IGHV3-20, Immunoglobulin heavy variable 3-20, Homo sapiens

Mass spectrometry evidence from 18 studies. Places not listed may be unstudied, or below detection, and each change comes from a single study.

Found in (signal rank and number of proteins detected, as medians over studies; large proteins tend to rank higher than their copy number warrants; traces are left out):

• bile; #190 of 2000 (2 studies, 180 to 200)
• blood plasma; #220 of 480 (8 studies, middle half 56 to 300)
• drain fluid; #820 of 1200 (1 study)
• surgical drain fluid; #980 of 1700 (1 study)
• bronchoalveolar lavage fluid; #2000 of 4600 (1 study)
• tear fluid; #1800 of 3000 (3 studies, 830 to 2200)
• ovarian tumor; #3200 of 6400 (1 study)
• melanoma; #4900 of 7300 (1 study)

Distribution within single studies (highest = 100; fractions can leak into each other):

• fractions of blood plasma: whole 100, extracellular vesicles 32, depleted of abundant proteins 1

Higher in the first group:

• 12 months of age vs 3 months of age — serum from infants in a mother-infant cohort — 2.2x (n=22)